Homo sapiens PRTFDC1 Phosphoribosyltransferase domain-containing protein 1

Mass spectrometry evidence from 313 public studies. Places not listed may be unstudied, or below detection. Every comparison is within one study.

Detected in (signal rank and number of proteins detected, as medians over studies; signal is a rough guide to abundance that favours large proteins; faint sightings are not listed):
143B cells; #800 of 4500 (1 study)
KM12C cells; #1000 of 6800 (1 study)
KM12SM cells; #1100 of 6700 (1 study)
COR-L24 cells; #1600 of 8500 (1 study)
MAST109 cells; #1600 of 8700 (1 study)
tumor pericytes; #1300 of 5600 (1 study)
Mast97 cells; #1700 of 8700 (1 study)
telencephalic organoids; #1600 of 5900 (1 study)
H1792 cells; #1100 of 2900 (1 study)
KCNR cells; #2000 of 8700 (1 study)
SK-MEL-147 cells; #2000 of 8000 (1 study)
Huh7 cells (Homo sapiens with Severe acute respiratory syndrome coronavirus 2); #1500 of 4200 (1 study)
SW1463 cells; #2200 of 8600 (1 study)
IMR-90 cells; #2100 of 7500 (1 study)
neuroepithelial stem cells; #1400 of 3200 (1 study)
colon mucosa; #1700 of 4900 (1 study)
semen; #1000 of 1800 (1 study)
white matter; #1500 of 3600 (1 study)
DU145 cells; #2000 of 6200 (2 studies, 2000 to 2100)
iPSC-derived astrocytes; #2100 of 6800 (2 studies, 2100 to 2200)
A2780 cells; #2300 of 7600 (2 studies, 1600 to 3000)
skull; #1900 of 5100 (1 study)
LGG275 astrocytoma cells; #2000 of 5300 (1 study)
patient-derived glioblastoma cells; #1800 of 4100 (1 study)
BE(2)-C cells; #2400 of 7400 (1 study)
Caco-2 cells; #2100 of 5700 (4 studies, 1500 to 2900)
platelets; #1600 of 3300 (4 studies, 1100 to 2400)
blood platelets; #1600 of 3200 (3 studies, 1200 to 2000)
HK-2 cells (Homo sapiens with Severe acute respiratory syndrome coronavirus 2); #1900 of 4300 (1 study)
Merkel cell carcinoma xenograft tumor (Homo sapiens with Mus musculus); #3000 of 11000 (1 study)
giant cell tumor of bone cells; #2500 of 7000 (1 study)
Caco-2 cells (Homo sapiens with Severe acute respiratory syndrome coronavirus 2); #2300 of 6100 (2 studies, 2100 to 2500)
ventricular zone; #1500 of 2600 (1 study)
colon organoids; #2600 of 7500 (1 study)
HEK293T cells (Homo sapiens with Severe acute respiratory syndrome coronavirus 2); #2200 of 5200 (1 study)
iPSC-derived macrophages; #2400 of 6400 (2 studies, 1100 to 3700)
coronary artery endothelial cells; #2200 of 4800 (1 study)
mesangial cells; #2600 of 6800 (1 study)
double-positive cells; #2400 of 5800 (1 study)
AC16 cells; #2600 of 6500 (2 studies, 1500 to 3600)
medulloblastoma; #2800 of 7700 (2 studies, 2600 to 3000)
HCT-15 cells; #2400 of 5400 (1 study)
DLD-1 cells; #2400 of 5200 (6 studies, 1600 to 3400)
stem cell-derived islets; #2200 of 4700 (1 study)
temporal cortex; #2100 of 4300 (1 study)
blastocyst; #2500 of 5800 (1 study)
TT cells; #3000 of 8100 (1 study)
MIA PaCa-2 cells; #2700 of 6700 (2 studies, 2100 to 3400)
CaOV3 cells; #2400 of 5000 (1 study)
Capan-2 cells; #2400 of 4900 (1 study)
neuroblastoma cells; #2100 of 3800 (1 study)
MKL-1 cells (Homo sapiens with Merkel cell polyomavirus); #2100 of 3900 (1 study)
NCI-H23 cells; #2500 of 5400 (2 studies, 1300 to 3700)
medulloblastoma tumor; #3100 of 8300 (1 study)
LM2 cells; #2900 of 7400 (1 study)
GSC456 glioblastoma stem cells; #2900 of 7000 (1 study)
EBC-1 cells; #2900 of 7100 (1 study)
HT-29 cells; #3300 of 9100 (3 studies, 2300 to 3300)
WaGa cells (Homo sapiens with Merkel cell polyomavirus); #2200 of 4200 (1 study)
olfactory bulb; #1800 of 2700 (1 study)
NCI-H838 cells; #1900 of 3100 (1 study)
SaOS-2 cells; #2500 of 5400 (2 studies, 980 to 4100)
neurons; #2700 of 5800 (1 study)
BJ-5ta cells; #2800 of 6400 (1 study)
dental pulp stem cells; #2400 of 4400 (1 study)
SU-DIPGXIII cells; #1800 of 2600 (1 study)
HEK293T cells; #2800 of 6300 (17 studies, middle half 1500 to 3600)
Caki-1 cells; #2100 of 3400 (1 study)
vertebra; #2700 of 5700 (1 study)
NCI-H660 cells; #3500 of 9500 (1 study)
AC16 cells (Homo sapiens with Severe acute respiratory syndrome coronavirus 2); #2400 of 4400 (1 study)
differentiated neural progenitor cells; #2800 of 5900 (1 study)
KURAMOCHI cells; #2600 of 5100 (1 study)
mobilized peripheral blood CD34+ cells; #3400 of 8300 (1 study)
Jurkat cells; #3400 of 8300 (2 studies, 3000 to 3700)
LX-2 cells; #3200 of 7300 (2 studies, 2800 to 3500)
RKO cells; #2800 of 5800 (2 studies, 2200 to 3500)
H1299 cells; #2900 of 5900 (2 studies, 2500 to 3300)
U-87 MG cells; #3300 of 7900 (2 studies, 3200 to 3500)
patient-derived tumoroids; #3100 of 6600 (1 study)
colon goblet cells; #3100 of 6800 (1 study)
A673 cells; #2900 of 5900 (2 studies, 2900 to 3000)
hippocampus; #2600 of 4800 (1 study)
HAP1 cells; #3200 of 7100 (10 studies, middle half 3000 to 3700)
induced neurons; #3100 of 6400 (3 studies, 1500 to 4000)
1BR3-hTERT cells; #3400 of 7400 (1 study)
glioblastoma cells; #3300 of 6900 (2 studies, 1400 to 5200)
HPNE cells; #2800 of 4900 (1 study)
skin fibroblasts; #3000 of 5700 (3 studies, 3000 to 5900)
EA.hy926 cells; #3500 of 7900 (2 studies, 2900 to 4100)
neural progenitor cells; #3200 of 6500 (2 studies, 2100 to 4300)
cardiac organoids; #2500 of 3900 (1 study)
A549 cells; #3500 of 7600 (12 studies, middle half 2600 to 4100)
RPE-1 cells; #2700 of 4600 (1 study)
SH-SY5Y cells; #3800 of 8700 (5 studies, 2100 to 5300)
SW620 cells; #3300 of 6800 (3 studies, 710 to 4600)
MDA-MB-231 cells; #3400 of 7000 (8 studies, middle half 3200 to 4600)
iPSC-derived neurons; #3500 of 7400 (4 studies, 2800 to 4300)
Calu-3 cells (Homo sapiens with Severe acute respiratory syndrome coronavirus 2); #3500 of 7400 (2 studies, 3100 to 3900)
T-ALL cells; #3500 of 7500 (1 study)
Huh7 cells; #3900 of 9000 (4 studies, 3700 to 6300)
iPSC-derived astrocytes (Homo sapiens with JC polyomavirus); #3600 of 7600 (1 study)
SW480 cells; #3800 of 8500 (3 studies, 2400 to 4700)
foreskin fibroblasts; #3900 of 9000 (1 study)
SW1990 cells; #3500 of 7000 (1 study)
placenta barrier model; #3500 of 7000 (1 study)
transplanted colon organoids; #2900 of 4700 (1 study)
HEL92.1.7 cells; #3200 of 5800 (1 study)
dermal fibroblasts; #3400 of 6400 (3 studies, 3300 to 3900)
fibroblasts; #3600 of 7000 (4 studies, 820 to 4800)
HFFF-TERT fibroblasts; #3200 of 5700 (1 study)
HFFF-TERT fibroblasts (Homo sapiens with Vaccinia virus); #3200 of 5800 (1 study)
hESC-derived organoids; #3600 of 7200 (1 study)
HPAF-II cells; #3000 of 4900 (1 study)
myotubes; #3000 of 4800 (1 study)
HaCaT cells (Homo sapiens with Human alphaherpesvirus 1); #3300 of 5800 (1 study)
Ishikawa cells; #3200 of 5400 (2 studies, 1900 to 4400)
blood neutrophils; #3100 of 5000 (1 study)
H460 cells; #3500 of 6500 (1 study)
stem cell-derived cerebral organoids; #3200 of 5600 (1 study)
A549 cells (Homo sapiens with Influenza A virus); #3700 of 7300 (2 studies, 3300 to 4100)
embryoid bodies; #4200 of 9500 (1 study)
HFFF-TERT fibroblasts (Homo sapiens with human cytomegalovirus); #3300 of 5800 (1 study)
peripheral blood mononuclear cells; #3600 of 6600 (1 study)
HPAC cells; #3400 of 6100 (1 study)
iPS cells; #2900 of 4300 (3 studies, 2300 to 4500)
cervical squamous cell carcinoma cells; #3500 of 6300 (1 study)
SK-N-BE(2) cells; #3600 of 6800 (2 studies, 3200 to 4100)
HepG2 cells; #4000 of 8400 (2 studies, 2900 to 5200)
substantia nigra; #3100 of 5000 (2 studies, 2900 to 3400)
U2OS cells; #3800 of 7500 (6 studies, 2900 to 4800)
pelvis; #3300 of 5400 (1 study)
HEK293 cells; #3800 of 7100 (10 studies, middle half 2800 to 4200)
2-cell embryo; #3500 of 6100 (1 study)
liver; #3200 of 5000 (2 studies, 3000 to 3400)
NB1 cells; #4100 of 8300 (2 studies, 3900 to 4300)
NT2-D1 cells; #3100 of 4800 (1 study)
Kasumi-1 cells; #3300 of 5200 (2 studies, 2600 to 3900)
cerebral organoids; #3900 of 7200 (4 studies, 2400 to 4300)
pancreatic tumor; #4100 of 8200 (2 studies, 4100 to 4200)
NCI-H1975 cells; #4100 of 7900 (1 study)
AsPC-1 cells; #3800 of 6700 (1 study)
K562 cells; #3900 of 7100 (9 studies, middle half 3500 to 4000)
cortical organoids; #3200 of 4800 (1 study)
A431 cells; #3600 of 6200 (2 studies, 2500 to 4800)
BT-549 cells; #4000 of 7500 (1 study)
brain microvascular endothelial cells; #3200 of 4900 (3 studies, 2800 to 3400)
fibroblasts (Homo sapiens with Human betaherpesvirus 5); #3800 of 6900 (1 study)
MDA-MB-231-LM2 cells; #3500 of 5600 (1 study)
glioma stem cells; #4300 of 8500 (2 studies, 3700 to 4900)
Calu-3 cells; #4100 of 7400 (1 study)
A549-hACE2 cells (Homo sapiens with Severe acute respiratory syndrome coronavirus 2); #3900 of 6700 (1 study)
induced pluripotent stem cells; #4200 of 8000 (9 studies, middle half 4100 to 4700)
lentoid bodies; #4500 of 8700 (1 study)
OVCAR-8 cells; #3800 of 6300 (2 studies, 3500 to 4100)
neural stem cells; #4400 of 8400 (2 studies, 4200 to 4600)
A549 cells (Homo sapiens with Simian adenovirus Y25 with Severe acute respiratory syndrome coronavirus 2); #3900 of 6400 (1 study)
synovial membrane; #4000 of 7000 (1 study)
cerebral cortex; #3600 of 5600 (1 study)
A549-hACE2 cells; #4000 of 6700 (1 study)
gingival fibroblasts (Homo sapiens with Human alphaherpesvirus 1); #3500 of 5200 (1 study)
embryonic stem cells; #4700 of 9000 (3 studies, 4400 to 4700)
PSN1 cells; #4700 of 8900 (1 study)
1321N1 cells; #5200 of 11000 (1 study)
fibroblasts (Homo sapiens with Murine respirovirus); #4300 of 7300 (1 study)
Huh7 cells (Homo sapiens with MERS coronavirus); #4100 of 6900 (1 study)
Panc 10.05 cells; #3700 of 5500 (1 study)
iPSC-derived neural cells; #4600 of 8300 (1 study)
umbilical vein endothelial cells; #4100 of 6700 (1 study)
kidney tubular epithelial cells; #4900 of 9200 (1 study)
colorectal cancer organoids; #4100 of 6400 (1 study)
iPSC-derived myoblasts; #3900 of 5700 (1 study)
MRC-5 cells; #4000 of 5900 (1 study)
fibroblasts (Homo sapiens with human cytomegalovirus); #4200 of 6600 (1 study)
MRC-5 cells (Homo sapiens with Simian adenovirus Y25 with Severe acute respiratory syndrome coronavirus 2); #4000 of 5900 (1 study)
ovarian clear cell carcinoma cells; #4000 of 6100 (1 study)
HFFF-TERT fibroblasts (Homo sapiens with Human betaherpesvirus 5); #4300 of 7000 (2 studies, 3600 to 5000)
LS1034 cells; #4600 of 7900 (1 study)
iPSC-derived midbrain progenitor cells; #4200 of 6700 (1 study)
LS180 cells; #5400 of 11000 (1 study)
enteroids; #4200 of 6300 (1 study)
cultured cancer cells; #4900 of 8300 (1 study)
liver metastasis; #4500 of 7000 (1 study)
breast; #4600 of 7300 (1 study)
HUVEC; #4800 of 7900 (2 studies, 4400 to 5200)
OV81.2 cells; #4600 of 7200 (1 study)
HaCaT cells; #4800 of 7700 (2 studies, 3400 to 6100)
MEG-01 cells; #4700 of 7400 (1 study)
osteosarcoma cells; #4600 of 7100 (1 study)
bone marrow mesenchymal stem cells; #4700 of 7100 (1 study)
articular chondrocytes; #4700 of 7200 (1 study)
colorectal tumor; #5600 of 10000 (1 study)
H441 cells; #4900 of 7700 (2 studies, 4400 to 5400)
HMC3 cells; #5000 of 8200 (1 study)
ovarian tumor; #5400 of 8900 (1 study)
iPSC-derived cardiac cells; #4700 of 6800 (1 study)
MFM223 and MDA-MB-231 cells; #4800 of 6900 (1 study)
renal proximal tubular epithelial cells (Homo sapiens with BK polyomavirus); #5000 of 7500 (1 study)
DAOY cells; #4800 of 7000 (1 study)
gastric cancer cell lines; #5000 of 7500 (1 study)
MCF-7 cells; #5000 of 7400 (4 studies, 2800 to 6000)
lung; #5800 of 9800 (2 studies, 5700 to 5800)
PC-3 cells; #5100 of 7500 (1 study)
renal proximal tubular epithelial cells; #5100 of 7500 (1 study)
iPSC-derived cardiomyocytes; #5500 of 8600 (2 studies, 3700 to 7200)
KBM-7 cells; #5200 of 7500 (1 study)
OPM-2 cells; #5400 of 8100 (1 study)
endothelial colony forming cells; #5500 of 8300 (1 study)
iPSC-derived neuronal cells; #5300 of 7600 (1 study)

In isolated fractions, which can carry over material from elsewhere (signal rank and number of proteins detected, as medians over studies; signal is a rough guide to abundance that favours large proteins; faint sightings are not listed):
IMR-90 cells, soluble fraction; #1300 of 7100 (1 study)
LS1034 cells, culture medium; #1700 of 5700 (1 study)
A549 cells, late endosomes (Homo sapiens with Influenza A virus); #1900 of 7200 (1 study)
HEK293T cells, microsomes; #1900 of 6400 (1 study)

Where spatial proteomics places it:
cytosol; U2OS cells, HEK293 cells, iNeurons, A549 cells

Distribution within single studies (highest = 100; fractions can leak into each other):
bone cancer cell lines 100, urinary tract cancer cells 55, lung cancer cell lines 55, liver cancer cell lines 43, down to skin cancer cell lines 16
HCC70 cells 100, HCC1569 cells 66, HCC1937 cells 38, LCC2 cells 35, down to SK-BR-3 cells 20
HCC1143 cells 100, HCC38 cells 95, CAL-51 cells 46, MCF7 cells 22, down to SUM149PT cells 19
HCC1937 cells 100, MDA-MB-231 cells 50, BT-549 cells 48, MDA-MB-453 cells 35, down to MDA-MB-468 cells 30
foreskin fibroblasts 100, embryonic stem cells 69, embryoid bodies 49
RPMI-8402 cells 100, PF-382 cells 79, DND-41 cells 73, MOLT-14 cells 67, down to NALM-6 cells 5
COR-L24 cells 100, TT cells 38, SU.86.86 cells 4
SK-N-AS cells 100, HEK293T cells 36
HuH-6 cells 100, SNU-387 cells 87, HLE cells 60, HLF cells 42, down to Hep3B cells 1
SK-MEL-147 cells 100, NCI-H1975 cells 29, K562 cells 22, A431 cells 18, down to MCF7 cells 10
Huh-6 cells 100, SNU-387 cells 88, HLE cells 61, HLF cells 41, down to Hep3B cells 1
CaOV3 cells 100, KURAMOCHI cells 78, NIH:OVCAR-3 cells 60, OVSAHO cells 38
fractions of neural stem cells: cytosol 100, whole 85, nucleus 31
MOLM-16 cells 100, K562 cells 58, NOMO-1 cells 32
fractions of HEK293T cells: whole 100, microsomes 87, REEP5-positive ER membrane vesicles 34

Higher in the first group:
human 22Rv1 prostate cancer cells vs human RWPE-1 benign prostate epithelial cells | 22Rv1 prostate cancer cells vs benign RWPE-1 cells, both in MEM | quantified only in 22Rv1 (n=3)
human acute myeloid leukemia cells sorted by cell-cycle state | quiescent (G0) vs cycling (G1) | 1.6× (n=3)
primary human brain astrocytes cultured from healthy cortical tissue | SARS-CoV-2 infection vs mock | 1.5× (n=3)
primary human brain astrocytes cultured from healthy cortical tissue | HIV-1 and SARS-CoV-2 co-infection vs mock | 1.7× (n=3)
human Calu-3 cells | SARS-CoV-2 infection (24 h) vs mock | 2.2× (n=3)
human cerebral organoids derived from stem cells | day 43 vs day 0 of differentiation | 1.7× (n=4)
human cerebral organoids derived from stem cells | day 70 vs day 0 of differentiation | 1.8× (n=4)
human cerebral organoids derived from stem cells | day 120 vs day 0 of differentiation | 1.7× (n=4)
hepatic progenitor cells (day 9 of differentiation) derived from human embryonic stem cells | HNF4A DNA-binding domain deletion vs wild type, at day 9 | 1.7× (n=4)
H9 human embryonic stem cells differentiating into induced neurons by NGN2 induction | day 1 vs day 0 of neuronal differentiation | 1.4× (n=2)
H9 human embryonic stem cells differentiating into induced neurons by NGN2 induction | day 2 vs day 0 of neuronal differentiation | 1.8× (n=2)
H9 human embryonic stem cells differentiating into induced neurons by NGN2 induction | day 4 vs day 0 of neuronal differentiation | 3.4× (n=2)
H9 human embryonic stem cells differentiating into induced neurons by NGN2 induction | day 6 vs day 0 of neuronal differentiation | 2.7× (n=2); this study has 4 more such comparisons
human iPSC-derived NGN2-induced glial-free excitatory neurons (igNeurons) differentiated from iPSCs | 9 days of differentiation vs undifferentiated iPSCs | 1.8× (n=3)
human iPSC-derived cells carrying doxycycline-inducible NGN2, cultured feeder-free | day 7 of neuronal induction vs undifferentiated iPSCs | 1.7× (n=3)
human iPSC-derived cells carrying doxycycline-inducible NGN2, cultured feeder-free | day 14 of neuronal induction vs undifferentiated iPSCs | 1.8× (n=3)
human induced pluripotent stem cells differentiated into keratinocytes in culture | passage 0 vs day 17 of differentiation | 1.6× (n=5)
human KOLF2.1J iPSCs differentiated into neurons in culture | day 3 of neuronal differentiation vs undifferentiated iPSCs | 1.8× (n=5)
human KOLF2.1J iPSCs differentiated into neurons in culture | day 21 of neuronal differentiation vs undifferentiated iPSCs | 1.5× (n=5)
human KOLF2.1J iPSCs differentiated into neurons in culture | day 28 of neuronal differentiation vs undifferentiated iPSCs | 2.2× (n=5)
human K562 chronic myeloid leukemia cells and their imatinib-resistant derivative ImR | imatinib-resistant ImR vs parental K562, both drug-free | 1.6× (n=4)
kidney organoids differentiated from human induced pluripotent stem cells | day 34 vs day 22 of differentiation | 3.8× (n=3)
human LUHMES cells differentiated towards neurons in culture | day 15 of differentiation vs day 0, wild type | 1.7× (n=3)
early-stage non-small cell lung cancer tumours | large cell carcinoma vs adenocarcinoma | 1.5× (n=22)
early-stage non-small cell lung cancer tumours | large cell neuroendocrine carcinoma vs adenocarcinoma | 1.7× (n=10)
human OV231 ovarian cancer cells | wheldone (1 µM, 24 h) vs DMSO | 1.8× (n=3)
human pancreatic ductal adenocarcinoma cells | sotorasib plus JWJ-01-306 vs sotorasib alone (5 days) | 1.5× (n=3)
human PC3 prostate cancer cells vs human RWPE-1 benign prostate epithelial cells | PC3 prostate cancer cells vs benign RWPE-1 cells, both in MEM | quantified only in PC3 (n=3)
human pluripotent stem cells differentiating into cerebral organoids | 4 days vs 0 min of differentiation | 1.9× (n=4)
human pluripotent stem cells differentiating into cerebral organoids | 8 days vs 0 min of differentiation | 2.3× (n=4)
human SW1222 colorectal cancer cells | hypoxia vs normoxia, both at pH 7.4 | 1.9× (n=3)
human SW620 colorectal adenocarcinoma cells vs human SW480 colorectal adenocarcinoma cells | SW620 vs SW480 cells | 1.9× (n=3)

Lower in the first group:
human neocortex-derived neuroepithelial stem cell cultures | 30 days of differentiation vs undifferentiated stem cells | 3.3× (n=3)
human neocortex-derived neuroepithelial stem cell cultures | 60 days of differentiation vs undifferentiated stem cells | 2.8× (n=3)
human neocortex-derived neuroepithelial stem cell cultures | 90 days of differentiation vs undifferentiated stem cells | 3.2× (n=3)
human neocortex-derived neuroepithelial stem cell cultures | 120 days of differentiation vs undifferentiated stem cells | 2.3× (n=2)
embryoid bodies differentiated from human HS980 embryonic stem cells vs human HS980 embryonic stem cells | embryoid body differentiation vs undifferentiated stem cells | 1.4× (n=3)
human HMC3 microglial cells | Torin2 (24 h) vs DMSO | 2.4× (n=3)
human Ff-I01 iPSCs differentiated into hepatocyte-like cells in 2D culture | day 4 of differentiation vs day 0 iPSCs | 2× (n=2)
human Ff-I01 iPSCs differentiated into hepatocyte-like cells in 2D culture | day 7 of differentiation vs day 0 iPSCs | 4.8× (n=3)
human Ff-I01 iPSCs differentiated into hepatocyte-like cells in 2D culture | day 9 of differentiation vs day 0 iPSCs | 4.5× (n=3)
human Ff-I01 iPSCs differentiated into hepatocyte-like cells in 2D culture | day 11 of differentiation vs day 0 iPSCs | 5.5× (n=3); this study has 3 more such comparisons
human MCF7 breast cancer cells | long-term estrogen-deprived (LTED) cells in their own estrogen-free medium vs parental cells in normal medium | quantified only in parental (n=3)
human MCF7 breast cancer cells | long-term estrogen deprivation vs parental regular medium | 4.9× (n=3)
serum-free culture medium of human MDA-MB-231 breast cancer cells | palbociclib (7 days) vs DMSO | 1.3× (n=3)
human PaTu-8902 pancreatic cancer cells | 500 nM brequinar (7 days) vs DMSO | 1.5× (n=3)
human ReNcell neural stem cells differentiated into neurons | day 18 vs day 0 of neuronal induction, 2D culture | 1.5× (n=2)
human ReNcell neural stem cells differentiated into neurons | day 3 vs day 0 of neuronal induction, 3D culture | 1.4× (n=2)
human ReNcell neural stem cells differentiated into neurons | day 8 vs day 0 of neuronal induction, 3D culture | 1.6× (n=2)
human ReNcell neural stem cells differentiated into neurons | day 18 vs day 0 of neuronal induction, 3D culture | 1.9× (n=2)
in vitro differentiated human SGBS adipocytes | 10 µM TBBPS vs DMSO (8 days) | 2.6× (n=4)
in vitro differentiated human SGBS adipocytes | 10 µM TCBPS vs DMSO (8 days) | 1.9× (n=4)
human SW620 colorectal adenocarcinoma cells | Pladienolide B (1.5 nM, 48 h) vs untreated | 1.3× (n=3)
human U2OS cells | FAM114A1 and FAM114A2 double knockout vs wild type | 2.5× (n=2)
human WaGa Merkel cell carcinoma cells | TA shRNA knockdown vs no knockdown, both with doxycycline for 9 days | 1.6× (n=3)
human WERI-RB1 retinoblastoma cells | etoposide-resistant WERI-ETOR vs parental WERI-RB1 | 1.9× (n=5)

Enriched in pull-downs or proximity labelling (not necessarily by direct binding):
streptavidin pull-downs of biotinylated AviTag-ubiquitin from human HEK293T cells co-expressing HA-BirA fusions | BirA-TRIM2 wild type vs BirA alone, no proteasome inhibitor | 3.2× (n=2)

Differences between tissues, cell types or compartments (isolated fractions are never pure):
Homo sapiens A549 cells | late vs early endosomes, infected without amphotericin B | 1.8× higher (n=3)
Homo sapiens | foreskin fibroblasts vs HS980 embryonic stem cells | 1.4× higher (n=3)
Homo sapiens | HCT116 vs HCT15 cells, both with BSA vehicle | quantified only in HCT15 BSA (n=6)
Homo sapiens | HLE cells vs PH5CH hepatocytes | 3.1× higher (n=3)
Homo sapiens iPSC-derived cortical neurons | neurites vs somata, wild-type ZNF804A | 2.5× higher (n=5)
Homo sapiens | KURAMOCHI vs OVSAHO cells | 2× higher (n=6)
human neural stem cells | nucleus vs whole cell input | 2.7× lower (n=4)
human neural stem cells | nucleus vs cytosol | 3.2× lower (n=4)
Homo sapiens | hSYN1::dTomato+ neurons vs SOX2::EGFP+ progenitors at day 40 | 1.4× lower (n=3)
Homo sapiens | hSYN1::dTomato+ neurons vs SOX2::EGFP+ progenitors at day 120 | 1.5× lower (n=3)
Homo sapiens | skull vs pelvis | 1.9× higher (n=15)
Homo sapiens | skull vs vertebra | 1.8× higher (n=15)